## STAT3 Signal transducer and activator of transcription 3 in Sus scrofa

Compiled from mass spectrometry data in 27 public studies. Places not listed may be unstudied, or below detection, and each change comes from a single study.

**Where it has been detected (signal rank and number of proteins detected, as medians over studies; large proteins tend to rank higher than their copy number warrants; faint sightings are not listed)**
  lung lower lobe	rank 530 of 3200 (1 study)
  ileum	rank 550 of 3300 (1 study)
  lung upper lobe	rank 520 of 2900 (1 study)
  airway leukocytes	rank 540 of 2400 (1 study)
  peripheral blood mononuclear cells	rank 590 of 2800 (1 study)
  jejunum (Sus scrofa domesticus with Porcine epidemic diarrhea virus)	rank 410 of 1300 (1 study)
  jejunum	rank 470 of 1300 (1 study)
  proximal colon	rank 780 of 3500 (1 study)
  lung	rank 880 of 4200 (2 studies, 620 to 1100)
  liver	rank 930 of 3700 (2 studies, 750 to 1100)
  granulosa cells	rank 930 of 3700 (2 studies, 790 to 1100)
  cecum	rank 950 of 3500 (1 study)
  liver	rank 630 of 1500 (1 study)
  lung	rank 1300 of 4600 (1 study)
  kidney	rank 1100 of 3300 (1 study)
  duodenum	rank 1200 of 3500 (1 study)
  pituitary gland	rank 1600 of 6400 (1 study)
  anterior pituitary cells	rank 1600 of 6400 (1 study)
  pancreatic ductal organoids	rank 1800 of 8300 (1 study)
  adenohypophysis	rank 1100 of 2600 (1 study)
  endometrium	rank 1500 of 5100 (1 study)
  artery	rank 990 of 2100 (1 study)
  left atrium	rank 1600 of 5200 (1 study)
  left ventricle	rank 1600 of 5000 (1 study)
  right atrium	rank 1700 of 5200 (1 study)
  pancreas	rank 1900 of 6500 (2 studies, 940 to 2900)
  breast	rank 1100 of 2200 (1 study)
  right ventricle	rank 1800 of 5000 (1 study)
  muscle satellite cells	rank 1300 of 2700 (1 study)
  jejunum	rank 1600 of 3500 (1 study)
  stomach pylorus	rank 1500 of 3000 (1 study)
  distal colon	rank 1600 of 3200 (1 study)
  caudate nucleus	rank 2500 of 5100 (1 study)
  heart left ventricle	rank 2200 of 3500 (1 study)
  longissimus dorsi muscle	rank 2700 of 5100 (1 study)
  cerebral cortex	rank 3100 of 4600 (1 study)

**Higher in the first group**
  skeletal muscle (tibialis cranialis) of 3.5-month-old pigs | Duchenne muscular dystrophy model (DMD exon 52 deletion) vs wild type | 1.7x (n=3)